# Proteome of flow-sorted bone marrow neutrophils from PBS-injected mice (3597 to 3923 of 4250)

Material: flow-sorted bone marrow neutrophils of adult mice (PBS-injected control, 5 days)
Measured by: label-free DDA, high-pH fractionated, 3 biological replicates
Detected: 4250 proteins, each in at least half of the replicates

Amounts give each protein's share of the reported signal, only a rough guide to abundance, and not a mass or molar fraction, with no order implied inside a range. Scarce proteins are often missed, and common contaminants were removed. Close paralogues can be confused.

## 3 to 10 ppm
Alpha- and gamma-adaptin-binding protein p34 (Aagab); Angio-associated migratory cell protein (Aamp); sn-1-specific diacylglycerol lipase ABHD11 (Abhd11); Lysophosphatidylserine lipase ABHD12 (Abhd12); Lysosomal acid phosphatase (Acp2); 2-aminoethanethiol dioxygenase (Ado); Aftiphilin (Aftph); GTP:AMP phosphotransferase AK3, mitochondrial (Ak3); Anaphase-promoting complex subunit 1 (Anapc1); AP-4 complex subunit epsilon-1 (Ap4e1); AP-4 complex subunit mu-1 (Ap4m1); DNA dC->dU-editing enzyme APOBEC-3 (Apobec3); ADP-ribosylation factor-related protein 1 (Arfrp1); Rho GTPase-activating protein 26 (Arhgap26); Armadillo repeat-containing protein 10 (Armc10); Arylsulfatase G (Arsg); Activating transcription factor 7-interacting protein 1 (Atf7ip).
Protein Atg16l2 (Atg16l2); Atlastin-2 (Atl2); Phospholipid-transporting ATPase IH (Atp11a); ATP synthase F(0) complex subunit g, mitochondrial (Atp5mg); V-type proton ATPase 116 kDa subunit a 2 (Atp6v0a2); Beta-1,3-galactosyltransferase 6 (B3galt6); B-cell CLL/lymphoma 7 protein family member B (Bcl7b); Mitochondrial chaperone BCS1 (Bcs1l); BMP-2-inducible protein kinase (Bmp2k); Vesicle transport protein SEC20 (Bnip1); Bromodomain-containing protein 9 (Brd9); 18S rRNA (guanine-N(7))-methyltransferase (Bud23); Calcium/calmodulin-dependent protein kinase kinase 2 (Camkk2); Protein CASC3 (Casc3); E3 ubiquitin-protein ligase Hakai (Cbll1); Coiled-coil domain-containing protein 6 (Ccdc6); C-C motif chemokine 6 (Ccl6).
Cyclin-L2 (Ccnl2); Cyclin-dependent kinase 12 (Cdk12); CCAAT/enhancer-binding protein delta (Cebpd); Centromere protein O (Cenpo); Chromosome transmission fidelity protein 18 homolog (Chtf18); Inhibitor of nuclear factor kappa-B kinase subunit alpha (Chuk); Dual specificity protein kinase CLK3 (Clk3); Bis(monoacylglycero)phosphate synthase CLN5 (Cln5); Metal transporter CNNM3 (Cnnm3); Conserved oligomeric Golgi complex subunit 6 (Cog6); Procollagen galactosyltransferase 1 (Colgalt1); COMM domain-containing protein 10 (Commd10); Cytochrome c oxidase subunit 7B, mitochondrial (Cox7b); Oxygen-dependent coproporphyrinogen-III oxidase, mitochondrial (Cpox); Serine/threonine-protein phosphatase CPPED1 (Cpped1); Cleavage and polyadenylation specificity factor subunit 4 (Cpsf4); Ceramide-1-phosphate transfer protein (Cptp).
Quinone oxidoreductase (Cryz); Quinone oxidoreductase-like protein 2 (Cryzl2); Granulocyte colony-stimulating factor receptor (Csf3r); Cathepsin S (Ctss); Copper homeostasis protein cutC homolog (Cutc); Pre-mRNA-splicing factor CWC25 homolog (Cwc25); Cytochrome P450 20A1 (Cyp20a1); DDB1- and CUL4-associated factor 8 (Dcaf8); Dephospho-CoA kinase domain-containing protein (Dcakd); L-xylulose reductase (Dcxr); ATP-dependent RNA helicase DDX50 (Ddx50); Derlin-1 (Derl1); 7-dehydrocholesterol reductase (Dhcr7); Dihydroorotate dehydrogenase (quinone), mitochondrial (Dhodh); ATP-dependent RNA helicase DHX58 (Dhx58); DIS3-like exonuclease 1 (Dis3l); DnaJ homolog subfamily A member 3, mitochondrial (Dnaja3).
DnaJ homolog subfamily C member 11 (Dnajc11); Dipeptidyl peptidase 2 (Dpp7); D-aminoacyl-tRNA deacylase 2 (Dtd2); Eukaryotic translation elongation factor 1 epsilon-1 (Eef1e1); Eukaryotic translation initiation factor 2-alpha kinase 3 (Eif2ak3); eIF-2-alpha kinase GCN2 (Eif2ak4); Eukaryotic translation initiation factor 4E type 3 (Eif4e3); Zinc phosphodiesterase ELAC protein 2 (Elac2); RNA polymerase II elongation factor ELL (Ell); Very long chain fatty acid elongase 5 (Elovl5); Elongator complex protein 2 (Elp2); ER membrane protein complex subunit 6 (Emc6); ER membrane protein complex subunit 8 (Emc8); Bis(5'-adenosyl)-triphosphatase enpp4 (Enpp4); ELKS/Rab6-interacting/CAST family member 1 (Erc1); Endoplasmic reticulum-Golgi intermediate compartment protein 2 (Ergic2); ERO1-like protein beta (Ero1b).
Nuclease EXOG, mitochondrial (Exog); Protein phosphatase EYA3 (Eya3); FAS-associated death domain protein (Fadd); Fas apoptotic inhibitory molecule 1 (Faim); Protein FAM133B (Fam133b); Protein FAM76B (Fam76b); Protein FAM98A (Fam98a); Fanconi anemia group I protein homolog (Fanci); F-box only protein 7 (Fbxo7); Low affinity immunoglobulin gamma Fc region receptor III (Fcgr3); Free fatty acid receptor 2 (Ffar2); Peptidyl-prolyl cis-trans isomerase FKBP11 (Fkbp11); Protein farnesyltransferase subunit beta (Fntb); Forkhead box protein O3 (Foxo3); GA-binding protein subunit beta-2 (Gabpb2); Polypeptide N-acetylgalactosaminyltransferase 4 (Galnt4); H/ACA ribonucleoprotein complex subunit 1 (Gar1).
Glycerophosphodiester phosphodiesterase 1 (Gde1); Gem (Nuclear organelle) associated protein 4 (Gemin4); Gem-associated protein 5 (Gemin5); Elongation factor G, mitochondrial (Gfm1); DNA replication complex GINS protein PSF3 (Gins3); Glycolipid transfer protein (Gltp); Glucocorticoid modulatory element-binding protein 1 (Gmeb1); Glucosamine 6-phosphate N-acetyltransferase (Gnpnat1); Vesicle transport protein GOT1B (Golt1b); G patch domain-containing protein 8 (Gpatch8); Protein GPR107 (Gpr107); G protein pathway suppressor 2 (Gps2); Glutathione S-transferase Mu 4 (Gstm4); Glutathione S-transferase Mu 5 (Gstm5); Glucoside xylosyltransferase 1 (Gxylt1); H-2 class I histocompatibility antigen, Q10 alpha chain (H2-Q10); H-2 class I histocompatibility antigen, D-37 alpha chain (H2-T23).
HAUS augmin-like complex, subunit 6 (Haus6); Holocytochrome c-type synthase (Hccs); Histone deacetylase 3 (Hdac3); Haloacid dehalogenase-like hydrolase domain-containing protein 2 (Hdhd2); Lymphocyte-specific helicase (Hells); Hepatocyte growth factor (Hgf); Huntingtin-interacting protein 1 (Hip1); High mobility group protein 2-like 1 (Hmgxb4); HCLS1-binding protein 3 (Hs1bp3); (3R)-3-hydroxyacyl-CoA dehydrogenase (Hsd17b8); Ig gamma-1 chain C region secreted form (Ighg1); Immunoglobulin heavy constant gamma 2B (Ighg2b); Immunoglobulin kappa constant (Igkc); Inositol polyphosphate-5-phosphatase A (Inpp5a); Integrator complex subunit 2 (Ints2); Integrator complex subunit 8 (Ints8); Inositol hexakisphosphate kinase 1 (Ip6k1).
Interferon regulatory factor 2 (Irf2); Interferon regulatory factor 3 (Irf3); Pre-mRNA-splicing factor ISY1 homolog (Isy1); Kelch repeat and BTB domain-containing protein 2 (Kbtbd2); E3 ubiquitin-protein ligase KCMF1 (Kcmf1); Kinesin-like protein KIF13A (Kif13a); Kinesin-like protein KIF15 (Kif15); Kinesin-like protein KIF2C (Kif2c); Kelch-like protein 9 (Klhl9); Histone-lysine N-methyltransferase 2D (Kmt2d); Kinase suppressor of Ras 1 (Ksr1); Neural cell adhesion molecule L1 (L1cam); Endoribonuclease LACTB2 (Lactb2); La-related protein 4 (Larp4); Ribosomal biogenesis protein LAS1L (Las1l); Leukocyte receptor cluster member 8 homolog (Leng8); Protein LSM12 (Lsm12).
U6 snRNA-associated Sm-like protein LSm3 (Lsm3); Acyl-protein thioesterase 1 (Lypla1); Mannosyl-oligosaccharide 1,2-alpha-mannosidase IB (Man1a2); Dual specificity mitogen-activated protein kinase kinase 5 (Map2k5); Mitogen-activated protein kinase 9 (Mapk9); Metallo-beta-lactamase domain-containing protein 1 (Mblac1); Multiple C2 and transmembrane domain-containing protein 1 (Mctp1); Mediator of DNA damage checkpoint protein 1 (Mdc1); Midasin (Mdn1); Chromatin modification-related protein MEAF6 (Meaf6); Mediator of RNA polymerase II transcription subunit 12 (Med12); Mediator of RNA polymerase II transcription subunit 16 (Med16); Mediator of RNA polymerase II transcription subunit 17 (Med17); Menin (Men1); Methyltransferase-like 26 (Mettl26); N(6)-adenosine-methyltransferase catalytic subunit METTL3 (Mettl3); Alpha-1,6-mannosylglycoprotein 6-beta-N-acetylglucosaminyltransferase A (Mgat5).
Mesoderm induction early response protein 1 (Mier1); Btk-PH-domain binding protein (Mllt1); Large ribosomal subunit protein mL37 (Mrpl37); Methylsterol monooxygenase 1 (Msmo1); Metal-response element-binding transcription factor 2 (Mtf2); Mitochondrial fission regulator 1-like (Mtfr1l); Metaxin-1 (Mtx1); Multivesicular body subunit 12B (Mvb12b); Diphosphomevalonate decarboxylase (Mvd); N-acylethanolamine-hydrolyzing acid amidase (Naaa); Condensin-2 complex subunit H2 (Ncaph2); Neurochondrin (Ncdn); Nuclear receptor coactivator 1 (Ncoa1); NADH dehydrogenase [ubiquinone] 1 beta subcomplex subunit 7 (Ndufb7); Cysteine desulfurase (Nfs1); NHL repeat-containing protein 3 (Nhlrc3); NLR family CARD domain-containing protein 4 (Nlrc4).
Nucleoside diphosphate kinase 3 (Nme3); Neurogenic locus notch homolog protein 2 (Notch2); 7-methylguanosine phosphate-specific 5'-nucleotidase (Nt5c3b); Protein N-terminal asparagine amidohydrolase (Ntan1); Protein N-terminal glutamine amidohydrolase (Ntaq1); Nucleoporin NUP35 (Nup35); Nucleoporin Nup43 (Nup43); 2'-5'-oligoadenylate synthase-like protein 2 (Oasl2); Origin recognition complex subunit 1 (Orc1); ORM1-like protein 2 (Ormdl2); 3-oxoacyl-[acyl-carrier-protein] synthase, mitochondrial (Oxsm); Protein mono-ADP-ribosyltransferase PARP14 (Parp14); PAX-interacting protein 1 (Paxip1); Protein PAXX (Paxx); Programmed cell death protein 5 (Pdcd5); High affinity cAMP-specific and IBMX-insensitive 3',5'-cyclic phosphodiesterase 8A (Pde8a); Protein disulfide-isomerase A5 (Pdia5).
Peroxisomal trans-2-enoyl-CoA reductase (Pecr); Peroxisomal membrane protein 11B (Pex11b); Peroxisomal membrane protein PEX14 (Pex14); Peroxisomal membrane protein PEX16 (Pex16); Peroxisomal biogenesis factor 3 (Pex3); Lysine-specific demethylase PHF2 (Phf2); Cytoplasmic phosphatidylinositol transfer protein 1 (Pitpnc1); Phosphomevalonate kinase (Pmvk); Arginine/serine-rich protein PNISR (Pnisr); Patatin-like phospholipase domain-containing protein 2 (Pnpla2); Centrosomal protein POC5 (Poc5); DNA polymerase delta subunit 3 (Pold3); DNA-directed RNA polymerase III subunit RPC3 (Polr3c); Serum paraoxonase/lactonase 3 (Pon3); E3 ubiquitin-protein ligase PPP1R11 (Ppp1r11); Serine/threonine-protein phosphatase 2A 56 kDa regulatory subunit gamma isoform (Ppp2r5c); Serine/threonine-protein phosphatase 4 regulatory subunit 3B (Ppp4r3b).
cAMP-dependent protein kinase catalytic subunit alpha (Prkaca); Tyrosine-protein phosphatase non-receptor type 18 (Ptpn18); Receptor-type tyrosine-protein phosphatase alpha (Ptpra); Peroxisomal membrane protein 4 (Pxmp4); Protein Njmu-R1 (Q9CYI0); Rab11 family-interacting protein 5 (Rab11fip5); Ras-related protein Rab-22A (Rab22a); Geranylgeranyl transferase type-2 subunit beta (Rabggtb); Ran-binding protein 10 (Ranbp10); Retinoblastoma-like protein 2 (Rbl2); RNA-binding protein 28 (Rbm28); RNA-binding protein 33 (Rbm33); RNA-binding protein 4 (Rbm4/Rbm4b); RNA-binding motif, single-stranded-interacting protein 1 (Rbms1/Rbms3); RING finger and CHY zinc finger domain-containing protein 1 (Rchy1); Receptor expression-enhancing protein 4 (Reep4); N-acylglucosamine 2-epimerase (Renbp).
Ras and Rab interactor-like protein (Rinl); RAD50-interacting protein 1 (Rint1); Regulator of microtubule dynamics protein 3 (Rmdn3); E3 ubiquitin-protein ligase RNF169 (Rnf169); Protein rogdi homolog (Rogdi); Replication protein A 14 kDa subunit (Rpa3); Large ribosomal subunit protein uL30-like 1 (Rpl7l1); Regulation of nuclear pre-mRNA domain-containing protein 1A (Rprd1a); Ribosomal protein S6 kinase alpha-4 (Rps6ka4); Ribosomal protein S6 kinase beta-1 (Rps6kb1); Arginine/serine-rich coiled-coil protein 2 (Rsrc2); Retinoic acid receptor RXR-beta (Rxrb); Protein strawberry notch homolog 2 (Sbno2); Secretory carrier-associated membrane protein 2 (Scamp2); Lysosome membrane protein 2 (Scarb2); Protein scribble homolog (Scrib); Secernin-3 (Scrn3).
SEC14-like protein 1 (Sec14l1); Septin-10 (Septin10); Sideroflexin-5 (Sfxn5); SH2B adapter protein 1 (Sh2b1); Ferroportin (Slc40a1); Mothers against decapentaplegic homolog 4 (Smad4); SWI/SNF-related matrix-associated actin-dependent regulator of chromatin subfamily D member 1 (Smarcd1); Structural maintenance of chromosomes protein 6 (Smc6); Sphingomyelin phosphodiesterase 2 (Smpd2); Protein-lysine N-trimethyltransferase SMYD5 (Smyd5); Small nuclear ribonucleoprotein F (Snrpf); Sorting nexin-10 (Snx10); Splicing regulatory glutamine/lysine-rich protein 1 (Srek1); Translocon-associated protein subunit gamma (Ssr3); StAR-related lipid transfer protein 5 (Stard5); STING ER exit protein (Steep1); Serine/threonine-protein kinase 16 (Stk16).
Serine/threonine-protein kinase 3 (Stk3); SURP and G-patch domain-containing protein 1 (Sugp1); Surfeit locus protein 6 (Surf6); Transcription initiation factor TFIID subunit 1 (Taf1); Phosphatidate cytidylyltransferase, mitochondrial (Tamm41); Serine/threonine-protein kinase TAO1 (Taok1); Tapasin-related protein (Tapbpl); Deoxyribonuclease TATDN1 (Tatdn1); Tax1-binding protein 3 (Tax1bp3); TBC1 domain family member 23 (Tbc1d23); TATA-box-binding protein (Tbp/Tbpl2); Transcription factor 20 (Tcf20); Telomeric repeat-binding factor 2-interacting protein 1 (Terf2ip); Testis-expressed protein 10 (Tex10); Bax inhibitor 1 (Tmbim6); Transmembrane protein 106B (Tmem106b); Protein O-mannosyl-transferase TMEM260 (Tmem260).
Transmembrane protein 9B (Tmem9b); TOX high mobility group box family member 4 (Tox4); TP53-binding protein 1 (Tp53bp1); Trafficking protein particle complex subunit 1 (Trappc1); tRNA (guanine(27)-N(2))-dimethyltransferase (Trmt1l); Transient receptor potential cation channel subfamily M member 2 (Trpm2); Tetratricopeptide repeat protein 1 (Ttc1); Gamma-tubulin complex component 4 (Tubgcp4); Thioredoxin-like protein 4A (Txnl4a); Ubiquitin-associated domain-containing protein 2 (Ubac2); Ubiquitin-protein ligase E3B (Ube3b); Ubiquitin-protein ligase E3C (Ube3c); Ubiquitin conjugation factor E4 B (Ube4b); Ubiquitin-like protein 3 (Ubl3); Ubiquitin domain-containing protein 1 (Ubtd1); Uridine-cytidine kinase 1 (Uck1); Uridine-cytidine kinase-like 1 (Uckl1).
Ubiquitin carboxyl-terminal hydrolase 10 (Usp10); Ubiquitin carboxyl-terminal hydrolase 32 (Usp32); Vacuolar ATPase assembly integral membrane protein Vma21 (Vma21); Vacuole membrane protein 1 (Vmp1); Serine/threonine-protein kinase VRK2 (Vrk2); Vesicle transport through interaction with t-SNAREs homolog 1A (Vti1a); von Willebrand factor A domain-containing protein 8 (Vwa8); WASH complex subunit 3 (Washc3); WW domain-binding protein 4 (Wbp4); WD repeat-containing protein 41 (Wdr41); WD repeat domain phosphoinositide-interacting protein 4 (Wdr45); DNA repair protein XRCC4 (Xrcc4); Protein YIF1A (Yif1a); Protein YIF1B (Yif1b); Protein yippee-like 5 (Ypel5); Zinc finger protein-like 1 (Zfpl1); Zinc finger protein 148 (Znf148).
Zinc finger protein 276 (Znf276); Zinc finger protein 592 (Znf592); Zinc-regulated GTPase metalloprotein activator 1 (Zng1); Zinc finger Ran-binding domain-containing protein 2 (Zranb2).